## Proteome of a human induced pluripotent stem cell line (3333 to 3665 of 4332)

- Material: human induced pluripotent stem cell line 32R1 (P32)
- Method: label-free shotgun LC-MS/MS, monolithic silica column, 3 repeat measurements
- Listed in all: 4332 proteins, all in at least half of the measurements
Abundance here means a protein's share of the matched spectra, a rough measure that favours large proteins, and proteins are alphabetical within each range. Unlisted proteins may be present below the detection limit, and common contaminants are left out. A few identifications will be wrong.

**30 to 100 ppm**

| gene | name |
| --- | --- |
| ABCF3 | ATP-binding cassette sub-family F member 3 |
| ACBD7 | Acyl-CoA-binding domain-containing protein 7 |
| AKAP9 | A-kinase anchor protein 9 |
| ALKBH5 | RNA demethylase ALKBH5 |
| ARHGAP19 | Rho GTPase-activating protein 19 |
| ARMCX3 | Armadillo repeat-containing X-linked protein 3 |
| ATP11C | Phospholipid-transporting ATPase IG |
| AUTS2 | Autism susceptibility gene 2 protein |
| BLOC1S6 | Biogenesis of lysosome-related organelles complex 1 subunit 6 |
| BPNT2 | Golgi-resident adenosine 3',5'-bisphosphate 3'-phosphatase |
| BRD2 | Bromodomain-containing protein 2 |
| BUD23 | 18S rRNA (guanine-N(7))-methyltransferase |
| CACNA2D2 | Voltage-dependent calcium channel subunit alpha-2/delta-2 |
| CAMK2G | Calcium/calmodulin-dependent protein kinase type II subunit gamma |
| CCDC134 | Coiled-coil domain-containing protein 134 |
| CCDC25 | Coiled-coil domain-containing protein 25 |
| CCNK | Cyclin-K |
| CDK2AP1 | Cyclin-dependent kinase 2-associated protein 1 |
| CETN3 | Centrin-3 |
| CHMP1B | Charged multivesicular body protein 1b |
| CHMP7 | Charged multivesicular body protein 7 |
| CLTB | Clathrin light chain B |
| COA4 | Cytochrome c oxidase assembly factor 4 homolog, mitochondrial |
| COG8 | Conserved oligomeric Golgi complex subunit 8 |
| CORO1A | Coronin-1A |
| CYP20A1 | Cytochrome P450 20A1 |
| DCAF8 | DDB1- and CUL4-associated factor 8 |
| DDX31 | ATP-dependent DNA helicase DDX31 |
| DDX51 | ATP-dependent RNA helicase DDX51 |
| DESI2 | Deubiquitinase DESI2 |
| DHRS1 | Dehydrogenase/reductase SDR family member 1 |
| DNAJC19 | Mitochondrial import inner membrane translocase subunit TIM14 |
| DOLPP1 | Dolichyldiphosphatase 1 |
| DPH5 | Diphthine methyl ester synthase |
| DYNLL2 | Dynein light chain 2, cytoplasmic |
| ECE1 | Endothelin-converting enzyme 1 |
| EIF2D | Eukaryotic translation initiation factor 2D |
| EXOC8 | Exocyst complex component 8 |
| EXOSC1 | Exosome complex component CSL4 |
| EZH1 | Histone-lysine N-methyltransferase EZH1 |
| FASTKD2 | FAST kinase domain-containing protein 2, mitochondrial |
| G6PC3 | Glucose-6-phosphatase 3 |
| GAP43 | Neuromodulin |
| GINS4 | DNA replication complex GINS protein SLD5 |
| GLIPR2 | Golgi-associated plant pathogenesis-related protein 1 |
| GNA13 | Guanine nucleotide-binding protein subunit alpha-13 |
| GNG12 | Guanine nucleotide-binding protein G(I)/G(S)/G(O) subunit gamma-12 |
| GOLGA5 | Golgin subfamily A member 5 |
| GPATCH4 | G patch domain-containing protein 4 |
| GSTZ1 | Maleylacetoacetate isomerase |
| HAUS1 | HAUS augmin-like complex subunit 1 |
| HINT2 | Adenosine 5'-monophosphoramidase HINT2 |
| IDH3B | Isocitrate dehydrogenase [NAD] subunit beta, mitochondrial |
| IFT25 | Intraflagellar transport protein 25 homolog |
| IKBIP | Inhibitor of nuclear factor kappa-B kinase-interacting protein |
| IQGAP3 | Ras GTPase-activating-like protein IQGAP3 |
| ISG15 | Ubiquitin-like protein ISG15 |
| ITGB5 | Integrin beta-5 |
| KCMF1 | E3 ubiquitin-protein ligase KCMF1 |
| KIF21A | Kinesin-like protein KIF21A |
| KLC4 | Kinesin light chain 4 |
| LGALSL | Galectin-related protein |
| LIMS1 | LIM and senescent cell antigen-like-containing domain protein 1 |
| LRRC27 | Leucine-rich repeat-containing protein 27 |
| MAGI1 | Membrane-associated guanylate kinase, WW and PDZ domain-containing protein 1 |
| MAIP1 | m-AAA protease-interacting protein 1, mitochondrial |
| MEST | Mesoderm-specific transcript homolog protein |
| METTL1 | tRNA (guanine-N(7)-)-methyltransferase |
| MEX3A | RNA-binding protein MEX3A |
| MFSD10 | Major facilitator superfamily domain-containing protein 10 |
| MRPL2 | Large ribosomal subunit protein uL2m |
| MRPL40 | Large ribosomal subunit protein mL40 |
| MRPS10 | Small ribosomal subunit protein uS10m |
| MYADM | Myeloid-associated differentiation marker |
| MYH14 | Myosin-14 |
| NAB2 | NGFI-A-binding protein 2 |
| NDUFB11 | NADH dehydrogenase [ubiquinone] 1 beta subcomplex subunit 11, mitochondrial |
| NEK9 | Serine/threonine-protein kinase Nek9 |
| NGLY1 | Peptide-N(4)-(N-acetyl-beta-glucosaminyl)asparagine amidase |
| NSMCE1 | Non-structural maintenance of chromosomes element 1 homolog |
| NSMCE3 | Non-structural maintenance of chromosomes element 3 homolog |
| NUDT16 | U8 snoRNA-decapping enzyme |
| OBSL1 | Obscurin-like protein 1 |
| OSBPL1A | Oxysterol-binding protein-related protein 1 |
| PAK1IP1 | p21-activated protein kinase-interacting protein 1 |
| PARP2 | Poly [ADP-ribose] polymerase 2 |
| PDCD2L | Programmed cell death protein 2-like |
| PDZD11 | PDZ domain-containing protein 11 |
| PIMREG | Protein PIMREG |
| PML | Protein PML |
| PNISR | Arginine/serine-rich protein PNISR |
| POFUT2 | GDP-fucose protein O-fucosyltransferase 2 |
| POLR1D | DNA-directed RNA polymerases I and III subunit RPAC2 |
| POLR3B | DNA-directed RNA polymerase III subunit RPC2 |
| PPM1A | Protein phosphatase 1A |
| Q6ZSR9 | Uncharacterized protein FLJ45252 |
| RBM19 | Probable RNA-binding protein 19 |
| RCC1L | RCC1-like G exchanging factor-like protein |
| RDH13 | Retinol dehydrogenase 13 |
| RP2 | Protein XRP2 |
| RPS6KA3 | Ribosomal protein S6 kinase alpha-3 |
| RPUSD2 | Pseudouridylate synthase RPUSD2 |
| RTKN | Rhotekin |
| S100A6 | Protein S100-A6 |
| SAP30 | Histone deacetylase complex subunit SAP30 |
| SCO1 | Protein SCO1 homolog, mitochondrial |
| SEMA4C | Semaphorin-4C |
| SFSWAP | Splicing factor, suppressor of white-apricot homolog |
| SH3BGRL2 | SH3 domain-binding glutamic acid-rich-like protein 2 |
| SH3BP1 | SH3 domain-binding protein 1 |
| SKA1 | SKA complex subunit 1 |
| SMAD1 | Mothers against decapentaplegic homolog 1 |
| SNX9 | Sorting nexin-9 |
| SP3 | Transcription factor Sp3 |
| SPINT2 | Kunitz-type protease inhibitor 2 |
| SQLE | Squalene monooxygenase |
| SRSF4 | Serine/arginine-rich splicing factor 4 |
| SSNA1 | Microtubule nucleation factor SSNA1 |
| STAT5B | Signal transducer and activator of transcription 5B |
| STK4 | Serine/threonine-protein kinase 4 |
| STRIP1 | Striatin-interacting protein 1 |
| STUB1 | E3 ubiquitin-protein ligase CHIP |
| SUMF2 | Inactive C-alpha-formylglycine-generating enzyme 2 |
| SUN2 | SUN domain-containing protein 2 |
| TAX1BP3 | Tax1-binding protein 3 |
| TBC1D17 | TBC1 domain family member 17 |
| TBC1D23 | TBC1 domain family member 23 |
| TES | Testin |
| TMEM109 | Voltage-gated monoatomic cation channel TMEM109 |
| TOR1AIP2 | Torsin-1A-interacting protein 2 |
| TRAPPC6B | Trafficking protein particle complex subunit 6B |
| TTC19 | Tetratricopeptide repeat protein 19, mitochondrial |
| UBFD1 | Ubiquitin domain-containing protein UBFD1 |
| UBXN6 | UBX domain-containing protein 6 |
| URI1 | Unconventional prefoldin RPB5 interactor 1 |
| VGF | Neurosecretory protein VGF |
| VPS35L | VPS35 endosomal protein-sorting factor-like |
| VPS4A | Vacuolar protein sorting-associated protein 4A |
| ZFPL1 | Zinc finger protein-like 1 |
| ZWILCH | Protein zwilch homolog |
| ZWINT | Outer kinetochore KNL1 complex subunit ZWINT |

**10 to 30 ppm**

| gene | protein name |
| --- | --- |
| AAK1 | AP2-associated protein kinase 1 |
| ABCB7 | Iron-sulfur clusters transporter ABCB7, mitochondrial |
| ADISSP | Adipose-secreted signaling protein |
| AGTPBP1 | Cytosolic carboxypeptidase 1 |
| AHCYL2 | Adenosylhomocysteinase 3 |
| AKAP17A | A-kinase anchor protein 17A |
| ALG5 | Dolichyl-phosphate beta-glucosyltransferase |
| ANAPC2 | Anaphase-promoting complex subunit 2 |
| AP3S1 | AP-3 complex subunit sigma-1 |
| ARHGAP8 | Rho GTPase-activating protein 8 |
| ARID1B | AT-rich interactive domain-containing protein 1B |
| ARMC9 | LisH domain-containing protein ARMC9 |
| ARMCX1 | Armadillo repeat-containing X-linked protein 1 |
| ARSB | Arylsulfatase B |
| AS3MT | Arsenite methyltransferase |
| ATP5IF1 | ATPase inhibitor, mitochondrial |
| AUP1 | Lipid droplet-regulating VLDL assembly factor AUP1 |
| BCL7C | B-cell CLL/lymphoma 7 protein family member C |
| BPHL | Serine hydrolase BPHL |
| BRAP | BRCA1-associated protein |
| BRCC3 | Lys-63-specific deubiquitinase BRCC36 |
| C17orf75 | Protein Njmu-R1 |
| C2CD5 | C2 domain-containing protein 5 |
| CAND2 | Cullin-associated NEDD8-dissociated protein 2 |
| CAPN5 | Calpain-5 |
| CCNA2 | Cyclin-A2 |
| CCNYL1 | Cyclin-Y-like protein 1 |
| CDC34 | Ubiquitin-conjugating enzyme E2 R1 |
| CDCA5 | Sororin |
| CDK18 | Cyclin-dependent kinase 18 |
| CENPC | Centromere protein C |
| CEP43 | Centrosomal protein 43 |
| CHMP1A | Charged multivesicular body protein 1a |
| CHRAC1 | Chromatin accessibility complex protein 1 |
| COG2 | Conserved oligomeric Golgi complex subunit 2 |
| COG4 | Conserved oligomeric Golgi complex subunit 4 |
| COL6A3 | Collagen alpha-3(VI) chain |
| COMMD1 | COMM domain-containing protein 1 |
| CORO2A | Coronin-2A |
| CRYZL1 | Quinone oxidoreductase-like protein 1 |
| CTSL | Procathepsin L |
| DAG1 | Dystroglycan 1 |
| DCAF11 | DDB1- and CUL4-associated factor 11 |
| DDX49 | Probable ATP-dependent RNA helicase DDX49 |
| EEFSEC | Selenocysteine-specific elongation factor |
| EI24 | Etoposide-induced protein 2.4 homolog |
| ELP4 | Elongator complex protein 4 |
| EMC7 | Endoplasmic reticulum membrane protein complex subunit 7 |
| EMC8 | ER membrane protein complex subunit 8 |
| ETHE1 | Persulfide dioxygenase ETHE1, mitochondrial |
| EXT2 | Exostosin-2 |
| EXTL2 | Exostosin-like 2 |
| FAM83D | Protein FAM83D |
| FBXL12 | F-box/LRR-repeat protein 12 |
| FBXO22 | F-box only protein 22 |
| FGFR1 | Fibroblast growth factor receptor 1 |
| FKBP15 | FK506-binding protein 15 |
| FUNDC2 | FUN14 domain-containing protein 2 |
| FXN | Frataxin, mitochondrial |
| GABARAPL2 | Gamma-aminobutyric acid receptor-associated protein-like 2 |
| GEMIN6 | Gem-associated protein 6 |
| GFM2 | Ribosome-releasing factor 2, mitochondrial |
| GINS1 | DNA replication complex GINS protein PSF1 |
| GOLGA3 | Golgin subfamily A member 3 |
| GOLGA4 | Golgin subfamily A member 4 |
| GPAT4 | Glycerol-3-phosphate acyltransferase 4 |
| GRAMD1A | Protein Aster-A |
| GSK3A | Glycogen synthase kinase-3 alpha |
| H1-0 | Histone H1.0 |
| HAUS6 | HAUS augmin-like complex subunit 6 |
| HAX1 | HCLS1-associated protein X-1 |
| HOMER1 | Homer protein homolog 1 |
| HTATIP2 | Protein HTATIP2 |
| ID1 | DNA-binding protein inhibitor ID-1 |
| INTS14 | Integrator complex subunit 14 |
| IQSEC1 | IQ motif and SEC7 domain-containing protein 1 |
| ISCA2 | Iron-sulfur cluster assembly 2 homolog, mitochondrial |
| ISCU | Iron-sulfur cluster assembly enzyme ISCU |
| ITM2B | Integral membrane protein 2B |
| KCNS2 | Delayed-rectifier potassium channel regulatory subunit KCNS2 |
| KIAA2013 | Uncharacterized protein KIAA2013 |
| KYAT1 | Kynurenine--oxoglutarate transaminase 1 |
| LACTB | Serine beta-lactamase-like protein LACTB, mitochondrial |
| LAD1 | Ladinin-1 |
| LAMTOR3 | Ragulator complex protein LAMTOR3 |
| LDB1 | LIM domain-binding protein 1 |
| LPCAT3 | Lysophospholipid acyltransferase 5 |
| LSR | Lipolysis-stimulated lipoprotein receptor |
| LYN | Tyrosine-protein kinase Lyn |
| MCL1 | Induced myeloid leukemia cell differentiation protein Mcl-1 |
| MECR | Enoyl-[acyl-carrier-protein] reductase, mitochondrial |
| MGAT1 | Alpha-1,3-mannosyl-glycoprotein 2-beta-N-acetylglucosaminyltransferase |
| MIF4GD | MIF4G domain-containing protein |
| MORC2 | ATPase MORC2 |
| MPDZ | Multiple PDZ domain protein |
| MRPS17 | Small ribosomal subunit protein uS17m |
| MRPS34 | Small ribosomal subunit protein mS34 |
| MSH5 | MutS protein homolog 5 |
| MT1X | Metallothionein-1X |
| MYL9 | Myosin regulatory light polypeptide 9 |
| NDUFA11 | NADH dehydrogenase [ubiquinone] 1 alpha subcomplex subunit 11 |
| NDUFA2 | NADH dehydrogenase [ubiquinone] 1 alpha subcomplex subunit 2 |
| NHEJ1 | Non-homologous end-joining factor 1 |
| NIPSNAP3A | Protein NipSnap homolog 3A |
| NISCH | Nischarin |
| NKRF | NF-kappa-B-repressing factor |
| NRM | Nurim |
| NUDT15 | Nucleotide triphosphate diphosphatase NUDT15 |
| OCRL | Inositol polyphosphate 5-phosphatase OCRL |
| OTX2 | Homeobox protein OTX2 |
| P3H2 | Prolyl 3-hydroxylase 2 |
| PANK4 | 4'-phosphopantetheine phosphatase |
| PAPSS2 | Bifunctional 3'-phosphoadenosine 5'-phosphosulfate synthase 2 |
| PARG | Poly(ADP-ribose) glycohydrolase |
| PATL1 | Protein PAT1 homolog 1 |
| PDP1 | [Pyruvate dehydrogenase [acetyl-transferring]]-phosphatase 1, mitochondrial |
| PEX1 | Peroxisomal ATPase PEX1 |
| PEX11B | Peroxisomal membrane protein 11B |
| PEX3 | Peroxisomal biogenesis factor 3 |
| PHF23 | PHD finger protein 23 |
| PHYH | Phytanoyl-CoA dioxygenase, peroxisomal |
| PIAS1 | E3 SUMO-protein ligase PIAS1 |
| PIPOX | Peroxisomal sarcosine oxidase |
| PJA2 | E3 ubiquitin-protein ligase Praja-2 |
| PLTP | Phospholipid transfer protein |
| PMVK | Phosphomevalonate kinase |
| PNPLA4 | Patatin-like phospholipase domain-containing protein 4 |
| POLR3D | DNA-directed RNA polymerase III subunit RPC4 |
| POLR3F | DNA-directed RNA polymerase III subunit RPC6 |
| PPIP5K2 | Inositol hexakisphosphate and diphosphoinositol-pentakisphosphate kinase 2 |
| PPM1F | Protein phosphatase 1F |
| PPP1R21 | Protein phosphatase 1 regulatory subunit 21 |
| PRCC | Proline-rich protein PRCC |
| PSEN1 | Presenilin-1 |
| PSMD5 | 26S proteasome non-ATPase regulatory subunit 5 |
| PURB | Transcriptional regulator protein Pur-beta |
| RAB43 | Ras-related protein Rab-43 |
| RAB6B | Ras-related protein Rab-6B |
| RAB8A | Ras-related protein Rab-8A |
| RANBP9 | Ran-binding protein 9 |
| RBM15B | Putative RNA-binding protein 15B |
| RELCH | RAB11-binding protein RELCH |
| RNF214 | RING finger protein 214 |
| RNF25 | E3 ubiquitin-protein ligase RNF25 |
| ROCK2 | Rho-associated protein kinase 2 |
| RPP38 | Ribonuclease P protein subunit p38 |
| RTN4IP1 | NAD(P)H oxidoreductase RTN4IP1, mitochondrial |
| SCFD2 | Sec1 family domain-containing protein 2 |
| SENP3 | Sentrin-specific protease 3 |
| SHC1 | SHC-transforming protein 1 |
| SIN3B | Paired amphipathic helix protein Sin3b |
| SLC25A12 | Electrogenic aspartate/glutamate antiporter SLC25A12, mitochondrial |
| SLC35A4 | SLC35A4 upstream open reading frame protein |
| SLC35B2 | Adenosine 3'-phospho 5'-phosphosulfate transporter 1 |
| SMG9 | Nonsense-mediated mRNA decay factor SMG9 |
| SOX3 | Transcription factor SOX-3 |
| SPAST | Spastin |
| SPECC1 | Cytospin-B |
| SPNS1 | Protein spinster homolog 1 |
| SRA1 | Steroid receptor RNA activator 1 |
| STX3 | Syntaxin-3 |
| SYCP1 | Synaptonemal complex protein 1 |
| SYF2 | Pre-mRNA-splicing factor SYF2 |
| TAF10 | Transcription initiation factor TFIID subunit 10 |
| TAMM41 | Phosphatidate cytidylyltransferase, mitochondrial |
| TBC1D9B | TBC1 domain family member 9B |
| TEAD4 | Transcriptional enhancer factor TEF-3 |
| TFB1M | Dimethyladenosine transferase 1, mitochondrial |
| TMCO6 | Transmembrane and coiled-coil domain-containing protein 6 |
| TMED3 | Transmembrane emp24 domain-containing protein 3 |
| TMEM165 | Putative divalent cation/proton antiporter TMEM165 |
| TP53I3 | Quinone oxidoreductase PIG3 |
| TRIO | Triple functional domain protein |
| TTI2 | TELO2-interacting protein 2 |
| TUBGCP3 | Gamma-tubulin complex component 3 |
| TUT1 | Speckle targeted PIP5K1A-regulated poly(A) polymerase |
| TUT4 | Terminal uridylyltransferase 4 |
| TXNDC9 | Thioredoxin domain-containing protein 9 |
| TXNL4A | Thioredoxin-like protein 4A |
| UAP1 | UDP-N-acetylhexosamine pyrophosphorylase |
| UBAC2 | Ubiquitin-associated domain-containing protein 2 |
| UBE2L6 | Ubiquitin/ISG15-conjugating enzyme E2 L6 |
| UGT8 | 2-hydroxyacylsphingosine 1-beta-galactosyltransferase |
| VAMP2 | Vesicle-associated membrane protein 2 |
| VPS11 | Vacuolar protein sorting-associated protein 11 homolog |
| VTI1B | Vesicle transport through interaction with t-SNAREs homolog 1B |
| YTHDF1 | YTH domain-containing family protein 1 |
| ZIC3 | Zinc finger protein ZIC 3 |
| ZNF451 | E3 SUMO-protein ligase ZNF451 |
| ZNF761 | Zinc finger protein 761 |
| ZNG1E | Zinc-regulated GTPase metalloprotein activator 1E |
| ZSCAN10 | Zinc finger and SCAN domain-containing protein 10 |